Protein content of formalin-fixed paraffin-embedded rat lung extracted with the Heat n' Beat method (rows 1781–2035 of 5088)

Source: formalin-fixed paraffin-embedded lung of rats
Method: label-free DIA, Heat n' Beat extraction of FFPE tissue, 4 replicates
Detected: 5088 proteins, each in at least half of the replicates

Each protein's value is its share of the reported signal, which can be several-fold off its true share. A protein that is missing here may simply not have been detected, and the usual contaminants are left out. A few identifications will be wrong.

gene,protein_name,share (ppm),seen_in
Eif1a,Eukaryotic translation initiation factor 1A,35,4/4
Osbp,Oxysterol-binding protein,35,4/4
Cyb5b,Cytochrome b5 type B,35,4/4
Ppm1a,Protein phosphatase 1A,35,4/4
Arfip1,ADP-ribosylation factor interacting protein 1,35,4/4
Npc2,NPC intracellular cholesterol transporter 2,35,4/4
Atp6v1g1,V-type proton ATPase subunit G,35,4/4
Tap1,Antigen peptide transporter 1,35,4/4
Nln,"Neurolysin, mitochondrial",35,4/4
ENSRNOG00000064086,,35,4/4
Smarcc2,,35,4/4
Abce1,,35,4/4
Dnai1,Dynein axonemal intermediate chain 1,35,4/4
Cth,Cystathionine gamma-lyase,35,4/4
Llgl2,LLGL scribble cell polarity complex component 2,35,4/4
Ppil1,Peptidyl-prolyl cis-trans isomerase,35,4/4
Pnpla6,Patatin-like phospholipase domain containing 6,35,4/4
Hspa1l,Heat shock 70 kDa protein 1-like,35,4/4
Srsf6,Serine/arginine-rich splicing factor 6,35,4/4
Gorasp2,Golgi reassembly stacking protein 2,35,4/4
ENSRNOG00000068086,,35,4/4
Pea15,Astrocytic phosphoprotein PEA-15,35,4/4
Drap1,Dr1-associated corepressor,35,4/4
Akap13,A-kinase anchor protein 13,35,4/4
Dhx30,ATP-dependent RNA helicase DHX30,35,4/4
Ncln,BOS complex subunit NCLN,35,4/4
Dars2,"Aspartate--tRNA ligase, mitochondrial",35,3/4
Tm9sf4,Transmembrane 9 superfamily member 4,35,4/4
Cnot1,CCR4-NOT transcription complex subunit 1,35,4/4
Trip10,Cdc42-interacting protein 4,35,4/4
Hmgcs2,"Hydroxymethylglutaryl-CoA synthase, mitochondrial",35,4/4
Dhrs7,,35,4/4
Prep,Prolyl endopeptidase,35,4/4
RGD1309362,Similar to interferon-inducible GTPase,34,4/4
Dnajc8,DnaJ homolog subfamily C member 8,34,4/4
Sf3b4,Splicing factor 3B subunit 4,34,4/4
Stt3a,Dolichyl-diphosphooligosaccharide--protein glycosyltransferase subunit STT3A,34,4/4
Jcad,Junctional cadherin 5 associated,34,4/4
Pfn2,Profilin-2,34,4/4
Gstt2,Glutathione S-transferase theta-2,34,4/4
Ctss,Cathepsin S,34,4/4
Hnrnpll,Heterogeneous nuclear ribonucleoprotein L-like,34,4/4
Nme1,Nucleoside diphosphate kinase A,34,4/4
Rps15,Small ribosomal subunit protein uS19,34,4/4
Dock9,Dedicator of cytokinesis 9,34,4/4
Cab39,Calcium binding protein 39,34,4/4
Oxsr1,Serine/threonine-protein kinase OSR1,34,4/4
Ddx21,Nucleolar RNA helicase 2,34,4/4
Ppp4c,Serine/threonine-protein phosphatase,34,4/4
Rtraf,"RNA transcription, translation and transport factor protein",34,4/4
Myl7,Myosin light chain 7,34,4/4
Sephs1,"Selenide, water dikinase 1",34,4/4
Mgst1,Microsomal glutathione S-transferase 1,34,4/4
Smarca4,SWI/SNF-related matrix-associated actin-dependent regulator of chromatin subfamily A member 4,34,4/4
Snx12,Sorting nexin 12,34,4/4
Smc1a,Structural maintenance of chromosomes protein 1A,34,4/4
Osgep,tRNA N6-adenosine threonylcarbamoyltransferase,34,4/4
Tnni3,"Troponin I, cardiac muscle",34,4/4
Alox15,Polyunsaturated fatty acid lipoxygenase ALOX15,34,4/4
Gsdmd,Gasdermin D,34,4/4
Strn,Striatin,34,4/4
Cgn,Cingulin,33,4/4
Appl1,"Adaptor protein, phosphotyrosine interacting with PH domain and leucine zipper 1",33,4/4
Calcrl,Calcitonin gene-related peptide type 1 receptor,33,4/4
Cyp4a3,"Cytochrome P450, family 4, subfamily a, polypeptide 3",33,3/4
Rnf114,E3 ubiquitin-protein ligase RNF114,33,4/4
Trim3,RING-type E3 ubiquitin transferase,33,4/4
Cdc42bpb,Serine/threonine-protein kinase MRCK beta,33,4/4
Nckap1,Nck-associated protein 1,33,4/4
Hexb,Beta-hexosaminidase subunit beta,33,4/4
Actl6a,Actin-like protein 6A,33,4/4
Fkbp3,peptidylprolyl isomerase,33,4/4
Stk24,Serine/threonine-protein kinase 24,33,4/4
Mtarc2,Mitochondrial amidoxime reducing component 2,33,4/4
Wdr77,Methylosome protein WDR77,33,4/4
Nras,GTPase NRas,33,4/4
Fkbp15,peptidylprolyl isomerase,33,4/4
Arl3,ADP-ribosylation factor-like protein 3,33,4/4
Rbbp9,Serine hydrolase RBBP9,33,4/4
Erbin,Erbin,33,4/4
Nop58,Nucleolar protein 58,33,4/4
Smarcd2,SWI/SNF-related matrix-associated actin-dependent regulator of chromatin subfamily D member 2,33,4/4
Mad1l1,Mitotic arrest deficient 1 like 1,33,4/4
Acat2,"Acetyl-CoA acetyltransferase, cytosolic",33,4/4
Cd2ap,CD2-associated protein,33,4/4
Gcn1,Stalled ribosome sensor GCN1,33,4/4
Sec14l4,SEC14-like lipid binding 4,33,4/4
Eif5b,Eukaryotic translation initiation factor 5B,33,4/4
Stat3,Signal transducer and activator of transcription 3,33,4/4
Trappc5,Trafficking protein particle complex subunit 5,33,4/4
Vamp2,Vesicle-associated membrane protein 2,33,4/4
Map1s,Microtubule-associated protein 1S,33,4/4
Ndufab1,Acyl carrier protein,33,4/4
Cpt1a,"Carnitine O-palmitoyltransferase 1, liver isoform",33,4/4
Lsm7,U6 snRNA-associated Sm-like protein LSm7,33,4/4
Naaa,N-acylethanolamine-hydrolyzing acid amidase,33,4/4
Tmed7,Transmembrane emp24 domain-containing protein 7,33,4/4
St6galnac2,,33,4/4
Itga6,Integrin subunit alpha 6,33,4/4
Psmf1,Proteasome inhibitor PI31 subunit,33,4/4
Eml4,Echinoderm microtubule-associated protein-like 4,33,4/4
Cobll1,Cordon-bleu WH2 repeat protein-like 1,33,4/4
Tmcc2,Transmembrane and coiled-coil domain family 2,32,4/4
Pecr,Peroxisomal trans-2-enoyl-CoA reductase,32,4/4
Nubp2,Cytosolic Fe-S cluster assembly factor NUBP2,32,4/4
Atp6v1c1,V-type proton ATPase subunit C 1,32,4/4
Ptgfrn,Prostaglandin F2 receptor negative regulator,32,4/4
Nck2,Cytoplasmic protein,32,4/4
Sf3a2,Splicing factor 3A subunit 2,32,4/4
Tmod1,Tropomodulin-1,32,4/4
Fah,Fumarylacetoacetase,32,4/4
Hcls1,Hematopoietic cell specific Lyn substrate 1,32,4/4
Ddi2,DNA damage inducible 1 homolog 2,32,4/4
Col4a1,Collagen type IV alpha 1 chain,32,4/4
Sec61b,,32,4/4
Cpt2,"Carnitine O-palmitoyltransferase 2, mitochondrial",32,4/4
Ufl1,E3 UFM1-protein ligase 1,32,4/4
Metap2,Methionine aminopeptidase 2,32,4/4
Smarcb1,SWI/SNF-related matrix-associated actin-dependent regulator of chromatin subfamily B member 1,32,4/4
Celf1,CUGBP Elav-like family member 1,32,4/4
Impdh1,Inosine-5'-monophosphate dehydrogenase 1,32,4/4
Eps8l1,Epidermal growth factor receptor kinase substrate 8-like protein 1,32,4/4
Tom1,Target of myb1 membrane trafficking protein,32,4/4
Gns,N-acetylglucosamine-6-sulfatase,32,4/4
Slc25a1,"Tricarboxylate transport protein, mitochondrial",32,4/4
ENSRNOG00000065905,,32,4/4
Mccc2,"Methylcrotonoyl-CoA carboxylase beta chain, mitochondrial",31,4/4
Abcg3l4,"ATP-binding cassette, subfamily G (WHITE), member 3-like 4",31,4/4
Ephx1,Epoxide hydrolase 1,31,4/4
Brox,BRO1 domain-containing protein BROX,31,4/4
Rpia,Ribose-5-phosphate isomerase,31,4/4
Babam1,BRISC and BRCA1-A complex member 1,31,4/4
Dab2,Disabled homolog 2,31,4/4
Gstz1,Maleylacetoacetate isomerase,31,4/4
Tmx1,Thioredoxin-related transmembrane protein 1,31,4/4
Wdr11,WD repeat domain 11,31,4/4
Hcfc1,Host cell factor 1,31,4/4
Oga,Protein O-GlcNAcase,31,4/4
Hba-a1,,31,4/4
Eps15,Epidermal growth factor receptor pathway substrate 15,31,4/4
Snrpb2,Small nuclear ribonucleoprotein polypeptide B2,31,4/4
Ptbp3,Polypyrimidine tract-binding protein 3,31,4/4
Pls1,Plastin 1,31,4/4
Rexo2,"Oligoribonuclease, mitochondrial",31,4/4
Camp,Cathelicidin antimicrobial peptide,31,4/4
Uqcrh,"Cytochrome b-c1 complex subunit 6, mitochondrial",31,4/4
Rcsd1,RCSD domain containing 1,31,4/4
Kpna3,Importin subunit alpha,31,4/4
AABR07028748.1,glyceraldehyde-3-phosphate dehydrogenase (phosphorylating),31,4/4
Abca3,Phospholipid-transporting ATPase ABCA3,31,4/4
Eif3h,Eukaryotic translation initiation factor 3 subunit H,31,4/4
Nup85,Nuclear pore complex protein Nup85,31,4/4
Plpp3,Phospholipid phosphatase 3,31,4/4
Hsbp1,Heat shock factor-binding protein 1,31,4/4
Ubqln4,Ubiquilin-4,30,4/4
Flii,"FLII, actin remodeling protein",30,4/4
Ppp1r14a,Protein phosphatase 1 regulatory subunit 14A,30,4/4
Tnnt2,"Troponin T, cardiac muscle",30,4/4
Srsf9,Serine/arginine-rich splicing factor 9,30,4/4
Fkbp10,peptidylprolyl isomerase,30,4/4
Tsg101,Tumor susceptibility gene 101 protein,30,4/4
Snx4,Sorting nexin-4,30,4/4
Sf1,Splicing factor 1,30,4/4
Kdsr,,30,4/4
Kif13b,Kinesin family member 13B,30,4/4
Mcm2,DNA replication licensing factor MCM2,30,4/4
Wipf1,WAS/WASL-interacting protein family member 1,30,4/4
Cbx1,Chromobox 1,30,4/4
Nme3,Nucleoside diphosphate kinase,30,4/4
Cpn2,Carboxypeptidase N subunit 2,30,4/4
Slc1a4,,30,4/4
Stim1,Stromal interaction molecule 1,30,4/4
Cdv3,Protein CDV3 homolog,30,4/4
Pck2,phosphoenolpyruvate carboxykinase (GTP),30,4/4
Rab31,Ras-related protein Rab-31,30,4/4
Tpd52,Tumor protein D52,30,4/4
Stk38,non-specific serine/threonine protein kinase,30,4/4
Ecpas,Proteasome adapter and scaffold protein ECM29,30,4/4
Cpa3,Mast cell carboxypeptidase A,30,4/4
Dnaja1,DnaJ homolog subfamily A member 1,30,4/4
Lrrc1,Leucine-rich repeat-containing protein 1,30,4/4
Slc39a4,Zinc transporter ZIP4,30,4/4
Serpina3m,Serpin family A member 3M,30,4/4
Nt5dc1,5'-nucleotidase domain-containing protein 1,30,3/4
Mycbp,Myc binding protein,30,4/4
Arf5,ADP-ribosylation factor 5,30,4/4
Rtca,RNA 3'-terminal phosphate cyclase,30,4/4
Akr1b8,,30,4/4
Cdk1,Cyclin-dependent kinase 1,30,4/4
Son,Protein SON,30,4/4
Epcam,Epithelial cell adhesion molecule,30,4/4
Hs1bp3,HCLS1 binding protein 3,30,4/4
Lancl1,Glutathione S-transferase LANCL1,30,4/4
Spcs2,Signal peptidase complex subunit 2,30,4/4
Mpp2,MAGUK p55 subfamily member 2,30,4/4
Csde1,Cold shock domain-containing protein E1,30,4/4
Bckdhb,"2-oxoisovalerate dehydrogenase subunit beta, mitochondrial",30,4/4
Dnajb2,DnaJ heat shock protein family (Hsp40) member B2,30,4/4
Lgals3bp,Galectin-3-binding protein,30,4/4
Actr10,Actin related protein 10,30,4/4
Xpo7,Exportin 7,30,4/4
Ncstn,Nicastrin,30,4/4
Atp13a1,Endoplasmic reticulum transmembrane helix translocase,29,4/4
Tmx3,protein disulfide-isomerase,29,4/4
Plekhf2,Pleckstrin homology domain-containing family F member 2,29,4/4
Aplp2,Amyloid beta precursor like protein 2,29,4/4
Srsf4,Serine and arginine rich splicing factor 4,29,4/4
Sftpb,Pulmonary surfactant-associated protein B,29,4/4
Ugt1a6,,29,4/4
Trim21,E3 ubiquitin-protein ligase TRIM21,29,4/4
Serpinb10,Serpin B10,29,4/4
Phldb1,Pleckstrin homology-like domain family B member 1,29,4/4
Ccdc30,Coiled-coil domain containing 30,29,4/4
Exoc2,Exocyst complex component 2,29,4/4
Cbx5,Cbx5 protein,29,4/4
Tubg1,Tubulin gamma-1 chain,29,4/4
Srsf11,Serine and arginine rich splicing factor 11,29,4/4
Huwe1,E3 ubiquitin-protein ligase HUWE1,29,4/4
Galk2,N-acetylgalactosamine kinase,29,4/4
Lamtor1,Ragulator complex protein LAMTOR1,29,4/4
Edf1,Endothelial differentiation-related factor 1,29,4/4
Gp1bb,Platelet glycoprotein Ib beta chain,29,4/4
Fmod,Fibromodulin,29,4/4
Itga5,,29,4/4
Zranb2,Zinc finger Ran-binding domain-containing protein 2,29,4/4
Qng1,Queuosine 5'-phosphate N-glycosylase/hydrolase,29,4/4
Pcbd1,Pterin-4-alpha-carbinolamine dehydratase,29,4/4
Ilf2,Interleukin enhancer-binding factor 2,29,4/4
Nmral1,NmrA-like family domain-containing protein 1,29,4/4
Napg,Gamma-soluble NSF attachment protein,29,4/4
Tmlhe,"Trimethyllysine dioxygenase, mitochondrial",29,4/4
Arsl,,29,4/4
Smap2,,29,4/4
Itga2,Integrin alpha-2,29,4/4
Plcd1,,29,4/4
Acsl1,Long-chain-fatty-acid--CoA ligase 1,29,4/4
Isoc1,Isochorismatase domain-containing protein 1,29,4/4
Stat2,,29,4/4
Cdc42ep4,CDC42 effector protein 4,29,4/4
Vti1b,Vesicle transport through interaction with t-SNAREs homolog 1B,29,4/4
Urod,Uroporphyrinogen decarboxylase,29,4/4
Arhgef2,Rho guanine nucleotide exchange factor 2,29,4/4
Specc1l,Cytospin-A,29,4/4
Esyt2,Extended synaptotagmin-2,29,4/4
C19h1orf198,Similar to human chromosome 1 open reading frame 198,29,4/4
Egfr,Receptor protein-tyrosine kinase,29,4/4
Aspn,,29,4/4
Tpr,Nucleoprotein TPR,28,4/4
Dguok,Deoxyguanosine kinase,28,4/4
Efemp2,,28,4/4
Bckdha,"2-oxoisovalerate dehydrogenase subunit alpha, mitochondrial",28,4/4
L3hypdh,,28,4/4
Phf5a,PHD finger-like domain-containing protein 5A,28,4/4
Cops6,COP9 signalosome complex subunit 6,28,4/4
Triobp,TRIO and F-actin binding protein,28,4/4